Oryza sativa MDAR5 (Monodehydroascorbate reductase 5, chlorplastic) [Q84PW3]

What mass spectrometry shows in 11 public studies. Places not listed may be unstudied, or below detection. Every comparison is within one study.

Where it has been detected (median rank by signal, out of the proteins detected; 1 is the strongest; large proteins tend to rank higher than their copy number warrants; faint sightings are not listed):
leaf (Oryza sativa with Magnaporthe oryzae) — no. 200 of 2300 (1 study)
leaf — no. 800 of 6200 (7 studies, 360 to 1800)
seedling — no. 730 of 4200 (1 study)
shoot — no. 830 of 4300 (1 study)
shoot (Oryza sativa with Rhizoctonia solani) — no. 860 of 4300 (1 study)
anther — no. 730 of 1700 (1 study)
cultured cells — no. 1300 of 1900 (1 study)
seed — no. 2300 of 6000 (1 study)

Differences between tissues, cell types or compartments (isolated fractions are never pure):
Oryza sativa | seed vs leaf | 7.6x lower (n=3)